== Proteins in laser-microdissected glomeruli from human Alport syndrome kidney biopsies (rows 1–320 of 640) ==

Glomeruli were cut by laser microdissection from formalin-fixed, paraffin-embedded kidney biopsies of young people with autosomal recessive Alport syndrome. The disease stems from defects in the collagen IV α3, α4 and α5 chains that podocytes secrete to build the glomerular basement membrane. The biopsies were taken before and after a course of exaluren, a glycoside that promotes ribosomal readthrough of premature stop codons, and both time points are pooled here.

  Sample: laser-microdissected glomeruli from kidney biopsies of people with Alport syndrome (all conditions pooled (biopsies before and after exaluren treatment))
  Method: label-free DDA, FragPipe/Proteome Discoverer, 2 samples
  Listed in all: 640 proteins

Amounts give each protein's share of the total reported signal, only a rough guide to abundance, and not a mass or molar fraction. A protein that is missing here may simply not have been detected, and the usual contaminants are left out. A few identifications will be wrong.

ACTB (Actin, cytoplasmic 1): 10%; VIM (Vimentin): 6.8%; ALB (Albumin): 5.7%; DYNC1H1 (Cytoplasmic dynein 1 heavy chain 1): 3.9%; COL1A1 (Collagen alpha-1(I) chain): 3.4%; COL3A1 (Collagen alpha-1(III) chain): 3%; COL6A3 (Collagen alpha-3(VI) chain): 2.7%; HBB (Hemoglobin subunit beta): 2.6%; LMNA (Prelamin-A/C): 2.1%; COL1A2 (Collagen alpha-2(I) chain): 1.8%; HBA1 (Hemoglobin subunit alpha): 1.8%; ACTN4 (Alpha-actinin-4): 1.7%; DSP (Desmoplakin): 1.7%; MYH9 (Myosin-9): 1.7%.
H3C1 (Histone H3.1): 1.7%; S100A9 (Protein S100-A9): 1.5%; H2BC12 (Histone H2B type 1-K): 1.4%; ANXA2 (Annexin A2): 1.4%; COL4A1 (Collagen alpha-1(IV) chain): 1.3%; COL4A2 (Collagen alpha-2(IV) chain): 1.1%; H4C1 (Histone H4): 1.1%; S100A8 (Protein S100-A8): 1.1%; HSPG2 (Basement membrane-specific heparan sulfate proteoglycan core protein): 1%; ACO2 (Aconitate hydratase, mitochondrial): 0.82%; JUP (Junction plakoglobin): 0.76%; COL6A2 (Collagen alpha-2(VI) chain): 0.74%; PLEC (Plectin): 0.74%; S100A6 (Protein S100-A6): 0.73%.
NES (Nestin): 0.73%; H2AC11 (Histone H2A type 1): 0.63%; VCL (Vinculin): 0.59%; C9 (Complement component C9): 0.59%; LAMA5 (Laminin subunit alpha-5): 0.57%; FLNA (Filamin-A): 0.56%; FN1 (Fibronectin): 0.56%; GAPDH (Glyceraldehyde-3-phosphate dehydrogenase): 0.53%; FBN1 (Fibrillin-1): 0.52%; LAMB2 (Laminin subunit beta-2): 0.5%; PODXL (Podocalyxin): 0.48%; COL6A1 (Collagen alpha-1(VI) chain): 0.47%; H1-4 (Histone H1.4): 0.46%; EEF1A1 (Elongation factor 1-alpha 1): 0.44%.
PRDX1 (Peroxiredoxin-1): 0.44%; RPS27A (Ubiquitin-ribosomal protein eS31 fusion protein): 0.44%; TPM4 (Tropomyosin alpha-4 chain): 0.44%; SPTAN1 (Spectrin alpha chain, non-erythrocytic 1): 0.42%; LAMC1 (Laminin subunit gamma-1): 0.41%; PDLIM2 (PDZ and LIM domain protein 2): 0.37%; SPTBN1 (Spectrin beta chain, non-erythrocytic 1): 0.37%; HSPA8 (Heat shock cognate 71 kDa protein): 0.36%; GSN (Gelsolin): 0.35%; AHNAK (Neuroblast differentiation-associated protein AHNAK): 0.33%; MYL12B (Myosin regulatory light chain 12B): 0.33%; TLN1 (Talin-1): 0.32%; AGRN (Agrin): 0.32%; MSN (Moesin): 0.32%.
C3 (Complement C3): 0.31%; YWHAE (14-3-3 protein epsilon): 0.31%; ALDOA (Fructose-bisphosphate aldolase A): 0.3%; FABP5 (Fatty acid-binding protein 5): 0.29%; FGG (Fibrinogen gamma chain): 0.28%; ATP5F1A (ATP synthase F(1) complex subunit alpha, mitochondrial): 0.27%; YWHAZ (14-3-3 protein zeta/delta): 0.27%; ANXA1 (Annexin A1): 0.26%; MYL6 (Myosin light polypeptide 6): 0.26%; CAT (Catalase): 0.25%; TUBA1B (Tubulin alpha-1B chain): 0.24%; FGB (Fibrinogen beta chain): 0.23%; FGA (Fibrinogen alpha chain): 0.23%; PGK1 (Phosphoglycerate kinase 1): 0.23%.
HSP90AB1 (Heat shock protein HSP 90-beta): 0.22%; PRDX2 (Peroxiredoxin-2): 0.22%; CALM1 (Calmodulin-1): 0.21%; NID1 (Nidogen-1): 0.19%; ENO1 (Alpha-enolase): 0.19%; TUBB4B (Tubulin beta-4B chain): 0.19%; APOE (Apolipoprotein E): 0.18%; CTSD (Cathepsin D): 0.18%; AZGP1 (Zinc-alpha-2-glycoprotein): 0.18%; TAGLN2 (Transgelin-2): 0.18%; MME (Neprilysin): 0.17%; TPI1 (Triosephosphate isomerase): 0.17%; COL18A1 (Collagen alpha-1(XVIII) chain): 0.17%; DEFA1 (Neutrophil defensin 1): 0.17%.
HSPA5 (Endoplasmic reticulum chaperone BiP): 0.16%; HSPB1 (Heat shock protein beta-1): 0.16%; PKP1 (Plakophilin-1): 0.15%; HSPD1 (60 kDa heat shock protein, mitochondrial): 0.15%; CLTC (Clathrin heavy chain 1): 0.15%; TMSB4X (Thymosin beta-4): 0.14%, detected in 1 of 2; B2M (Beta-2-microglobulin): 0.14%; C4A (Complement C4-A): 0.14%; ARG1 (Arginase-1): 0.14%; MYO1C (Unconventional myosin-Ic): 0.14%; ANXA5 (Annexin A5): 0.14%; ALDH1A1 (Aldehyde dehydrogenase 1A1): 0.14%; IQGAP2 (Ras GTPase-activating-like protein IQGAP2): 0.14%; CLU (Clusterin): 0.13%.
PEBP1 (Phosphatidylethanolamine-binding protein 1): 0.13%; IGHG3 (Immunoglobulin heavy constant gamma 3): 0.13%; TNS1 (Tensin-1): 0.13%; APOD (Apolipoprotein D): 0.12%; LGALS1 (Galectin-1): 0.12%; YWHAH (14-3-3 protein eta): 0.12%; APOA4 (Apolipoprotein A-IV): 0.11%; SEMG1 (Semenogelin-1): 0.11%, detected in 1 of 2; ATP5F1B (ATP synthase F(1) complex subunit beta, mitochondrial): 0.11%; ITGB1 (Integrin beta-1): 0.11%; AIFM1 (Apoptosis-inducing factor 1, mitochondrial): 0.11%; HSPA12A (Heat shock 70 kDa protein 12A): 0.11%; HNRNPA2B1 (Heterogeneous nuclear ribonucleoproteins A2/B1): 0.11%; HSPA1B (Heat shock 70 kDa protein 1B): 0.1%.
LDHA (L-lactate dehydrogenase A chain): 0.099%; PPIA (Peptidyl-prolyl cis-trans isomerase A): 0.099%; LYZ (Lysozyme C): 0.097%; PKM (Pyruvate kinase PKM): 0.097%; TAGLN (Transgelin): 0.097%; TNC (Tenascin): 0.095%; TPM3 (Tropomyosin alpha-3 chain): 0.095%; CALD1 (Caldesmon): 0.094%; ANXA6 (Annexin A6): 0.094%; CFL1 (Cofilin-1): 0.093%; LDHB (L-lactate dehydrogenase B chain): 0.092%; LMNB2 (Lamin-B2): 0.091%; NPNT (Nephronectin): 0.09%; EEF2 (Elongation factor 2): 0.09%.
PRDX6 (Peroxiredoxin-6): 0.088%; P0DOX7 (Immunoglobulin kappa light chain): 0.088%; CPNE1 (Copine-1): 0.086%; RAB11B (Ras-related protein Rab-11B): 0.085%; H3-7 (Histone H3-7): 0.085%; HNRNPK (Heterogeneous nuclear ribonucleoprotein K): 0.084%; NHERF1 (Na(+)/H(+) exchange regulatory cofactor NHE-RF1): 0.084%; YWHAB (14-3-3 protein beta/alpha): 0.083%; GGCT (Gamma-glutamylcyclotransferase): 0.082%; NHERF2 (Na(+)/H(+) exchange regulatory cofactor NHE-RF2): 0.082%; TF (Serotransferrin): 0.082%; EHD3 (EH domain-containing protein 3): 0.079%; PDIA3 (Protein disulfide-isomerase A3): 0.079%; HP (Haptoglobin): 0.079%.
SERPINA1 (Alpha-1-antitrypsin): 0.078%; BCAM (Basal cell adhesion molecule): 0.077%; TJP1 (Tight junction protein 1): 0.076%; LAMP1 (Lysosome-associated membrane glycoprotein 1): 0.074%; A2M (Alpha-2-macroglobulin): 0.074%; SLC25A5 (ADP/ATP translocase 2): 0.074%; GSDMA (Gasdermin-A): 0.073%; COL7A1 (Collagen alpha-1(VII) chain): 0.073%; EMILIN1 (EMILIN-1): 0.071%; ACAT1 (Acetyl-CoA acetyltransferase, mitochondrial): 0.071%; ALDH6A1 (Methylmalonate-semialdehyde/malonate-semialdehyde dehydrogenase [acylating], mitochondrial): 0.071%; TGFBI (Transforming growth factor-beta-induced protein ig-h3): 0.07%; RPL6 (Large ribosomal subunit protein eL6): 0.067%; HBD (Hemoglobin subunit delta): 0.067%.
COTL1 (Coactosin-like protein): 0.067%; IGHA1 (Immunoglobulin heavy constant alpha 1): 0.066%; YWHAG (14-3-3 protein gamma): 0.066%; RPL8 (Large ribosomal subunit protein uL2): 0.061%; HSP90B1 (Endoplasmin): 0.061%; ACTA2 (Actin, aortic smooth muscle): 0.06%; HLA-A (HLA class I histocompatibility antigen, A alpha chain): 0.06%; RPS3 (Small ribosomal subunit protein uS3): 0.06%; PGAM1 (Phosphoglycerate mutase 1): 0.059%; CA2 (Carbonic anhydrase 2): 0.059%; CLIC1 (Chloride intracellular channel protein 1): 0.059%; HAL (Histidine ammonia-lyase): 0.056%; POF1B (Protein POF1B): 0.055%; VTN (Vitronectin): 0.055%.
TPM1 (Tropomyosin alpha-1 chain): 0.055%; ACY1 (Aminoacylase-1): 0.055%; WDR1 (WD repeat-containing protein 1): 0.055%; ATP1A1 (Sodium/potassium-transporting ATPase subunit alpha-1): 0.055%; EZR (Ezrin): 0.055%; SFPQ (Splicing factor, proline- and glutamine-rich): 0.054%; IGHM (Immunoglobulin heavy constant mu): 0.054%; APCS (Serum amyloid P-component): 0.053%; GNB1 (Guanine nucleotide-binding protein G(I)/G(S)/G(T) subunit beta-1): 0.053%; NCL (Nucleolin): 0.053%; H1-5 (Histone H1.5): 0.053%; RPS9 (Small ribosomal subunit protein uS4): 0.052%; FERMT2 (Fermitin family homolog 2): 0.051%; PLS3 (Plastin-3): 0.051%.
GDI2 (Rab GDP dissociation inhibitor beta): 0.051%; HSP90AA1 (Heat shock protein HSP 90-alpha): 0.051%; SERPINA12 (Serpin A12): 0.051%; MYH10 (Myosin-10): 0.051%; S100A16 (Protein S100-A16): 0.049%; CAPZB (F-actin-capping protein subunit beta): 0.049%; CRIP2 (Cysteine-rich protein 2): 0.048%; RPS11 (Small ribosomal subunit protein uS17): 0.048%; DPYSL2 (Dihydropyrimidinase-related protein 2): 0.048%; MYLK (Myosin light chain kinase, smooth muscle): 0.048%; PTMA (Prothymosin alpha): 0.048%; GM2A (Ganglioside GM2 activator): 0.047%; BLMH (Bleomycin hydrolase): 0.047%; S100A11 (Protein S100-A11): 0.047%.
AHCY (Adenosylhomocysteinase): 0.046%; H1-0 (Histone H1.0): 0.046%; ASS1 (Argininosuccinate synthase): 0.046%; NCCRP1 (F-box only protein 50): 0.045%; LASP1 (LIM and SH3 domain protein 1): 0.045%; CALR (Calreticulin): 0.044%; CAPN2 (Calpain-2 catalytic subunit): 0.044%; VCP (Transitional endoplasmic reticulum ATPase): 0.043%; PCBP1 (Poly(rC)-binding protein 1): 0.043%; ZYX (Zyxin): 0.043%; S100A14 (Protein S100-A14): 0.043%; FTH1 (Ferritin heavy chain): 0.042%; APOA1 (Apolipoprotein A-I): 0.042%; TUBB (Tubulin beta chain): 0.042%.
NME2 (Nucleoside diphosphate kinase B): 0.042%; KRT18 (Keratin, type I cytoskeletal 18): 0.042%; PARK7 (Parkinson disease protein 7): 0.041%; ALDH2 (Aldehyde dehydrogenase, mitochondrial): 0.041%; H1-2 (Histone H1.2): 0.04%; GSTP1 (Glutathione S-transferase P): 0.039%; P0DOX8 (Immunoglobulin lambda-1 light chain): 0.039%; CAPNS1 (Calpain small subunit 1): 0.039%; ITGA3 (Integrin alpha-3): 0.039%; ALDOB (Fructose-bisphosphate aldolase B): 0.039%; IDE (Insulin-degrading enzyme): 0.038%; GLUD1 (Glutamate dehydrogenase 1, mitochondrial): 0.038%; PSMA7 (Proteasome subunit alpha type-7): 0.038%; MDH2 (Malate dehydrogenase, mitochondrial): 0.038%.
EEA1 (Early endosome antigen 1): 0.038%; SEPTIN11 (Septin-11): 0.037%; CPA4 (Carboxypeptidase A4): 0.037%; ARF4 (ADP-ribosylation factor 4): 0.037%; HP1BP3 (Heterochromatin protein 1-binding protein 3): 0.037%; IGHG2 (Immunoglobulin heavy constant gamma 2): 0.037%; TNS3 (Tensin-3): 0.036%; RPL7 (Large ribosomal subunit protein uL30): 0.036%; CNN3 (Calponin-3): 0.036%; BHMT (Betaine--homocysteine S-methyltransferase 1): 0.036%, detected in 1 of 2; ACAA2 (3-ketoacyl-CoA thiolase, mitochondrial): 0.035%; P4HB (Protein disulfide-isomerase): 0.035%; TINAGL1 (Tubulointerstitial nephritis antigen-like): 0.034%; TUFM (Elongation factor Tu, mitochondrial): 0.034%.
MYO1D (Unconventional myosin-Id): 0.034%; GOT1 (Aspartate aminotransferase, cytoplasmic): 0.034%; FHL2 (Four and a half LIM domains protein 2): 0.034%; CAP1 (Adenylyl cyclase-associated protein 1): 0.033%; MDH1 (Malate dehydrogenase, cytoplasmic): 0.033%; DCXR (L-xylulose reductase): 0.033%; PSMA3 (Proteasome subunit alpha type-3): 0.032%; SFN (14-3-3 protein sigma): 0.032%, detected in 1 of 2; PEPD (Xaa-Pro dipeptidase): 0.032%; SERPINB1 (Leukocyte elastase inhibitor): 0.032%; PDLIM5 (PDZ and LIM domain protein 5): 0.032%; ECM1 (Extracellular matrix protein 1): 0.031%; GGH (Gamma-glutamyl hydrolase): 0.031%; PFN1 (Profilin-1): 0.031%.
HNRNPU (Heterogeneous nuclear ribonucleoprotein U): 0.031%; ITGA1 (Integrin alpha-1): 0.031%; RPN1 (Dolichyl-diphosphooligosaccharide--protein glycosyltransferase subunit 1): 0.031%; ILK (Scaffold protein ILK): 0.031%; MYO1B (Unconventional myosin-Ib): 0.03%; RTN4 (Reticulon-4): 0.03%; RPL18 (Large ribosomal subunit protein eL18): 0.03%; CFHR1 (Complement factor H-related protein 1): 0.03%; CTTN (Src substrate cortactin): 0.03%; C5 (Complement C5): 0.03%; LAMA2 (Laminin subunit alpha-2): 0.03%; YWHAQ (14-3-3 protein theta): 0.029%; PSMB1 (Proteasome subunit beta type-1): 0.029%; DPYSL3 (Dihydropyrimidinase-related protein 3): 0.029%.
ALDH9A1 (4-trimethylaminobutyraldehyde dehydrogenase): 0.029%; GSTA1 (Glutathione S-transferase A1): 0.029%; MT-CO2 (Cytochrome c oxidase subunit 2): 0.029%; HLA-DRB1 (HLA class II histocompatibility antigen, DRB1 beta chain): 0.029%; PSMB6 (Proteasome subunit beta type-6): 0.029%; PPP2R1A (Serine/threonine-protein phosphatase 2A 65 kDa regulatory subunit A alpha isoform): 0.028%; NPHS2 (Podocin): 0.028%; NID2 (Nidogen-2): 0.028%; FLNB (Filamin-B): 0.028%; RAC2 (Ras-related C3 botulinum toxin substrate 2): 0.027%; SYNPO (Synaptopodin): 0.027%; CTSB (Cathepsin B): 0.027%; PRDX3 (Thioredoxin-dependent peroxide reductase, mitochondrial): 0.027%; RPL23A (Large ribosomal subunit protein uL23): 0.027%.
RPLP0 (Large ribosomal subunit protein uL10): 0.027%; RPL13A (Large ribosomal subunit protein uL13): 0.027%; RSU1 (Ras suppressor protein 1): 0.027%; ARPC2 (Actin-related protein 2/3 complex subunit 2): 0.027%; RPS14 (Small ribosomal subunit protein uS11): 0.026%; CAPN1 (Calpain-1 catalytic subunit): 0.026%; TGM2 (Protein-glutamine gamma-glutamyltransferase 2): 0.026%; ZNF185 (Zinc finger protein 185): 0.026%; RACK1 (Small ribosomal subunit protein RACK1): 0.026%; FBLN1 (Fibulin-1): 0.026%; RPL22 (Large ribosomal subunit protein eL22): 0.026%; SET (Protein SET): 0.026%; PSMA6 (Proteasome subunit alpha type-6): 0.026%; GSS (Glutathione synthetase): 0.026%.
STOM (Stomatin): 0.025%; PGM2 (Phosphopentomutase): 0.025%; SERPINA3 (Alpha-1-antichymotrypsin): 0.025%; RPS18 (Small ribosomal subunit protein uS13): 0.025%; ANXA7 (Annexin A7): 0.025%; TYMP (Thymidine phosphorylase): 0.025%; MAP4 (Microtubule-associated protein 4): 0.025%; RAB1B (Ras-related protein Rab-1B): 0.025%; RPS4X (Small ribosomal subunit protein eS4, X isoform): 0.025%; AKR1A1 (Aldo-keto reductase family 1 member A1): 0.025%; AMBP (Protein AMBP): 0.024%; ANXA4 (Annexin A4): 0.024%; RAB10 (Ras-related protein Rab-10): 0.024%; PSME2 (Proteasome activator complex subunit 2): 0.024%.
ARF3 (ADP-ribosylation factor 3): 0.023%; TUBB2A (Tubulin beta-2A chain): 0.023%; DSTN (Destrin): 0.023%; TALDO1 (Transaldolase): 0.023%; H2AZ1 (Histone H2A.Z): 0.023%; RRAS2 (Ras-related protein R-Ras2): 0.023%; MAPK1 (Mitogen-activated protein kinase 1): 0.022%; EIF4A2 (Eukaryotic initiation factor 4A-II): 0.022%; EHD4 (EH domain-containing protein 4): 0.022%; FXR2 (RNA-binding protein FXR2): 0.022%; STIP1 (Stress-induced-phosphoprotein 1): 0.022%; VDAC2 (Non-selective voltage-gated ion channel VDAC2): 0.022%.

Glomerular basement membrane components (collagen IV α1 and α2, laminin α5 and β2, perlecan) appear alongside the podocyte proteins alpha-actinin-4, podocalyxin and nestin. Hemoglobin, albumin and complement C9 come from blood in the capillary loops, and S100-A8 and S100-A9 point to neutrophils. The high levels of interstitial collagens I, III and VI may reflect scarring in diseased glomeruli or some surrounding tissue caught in the cut.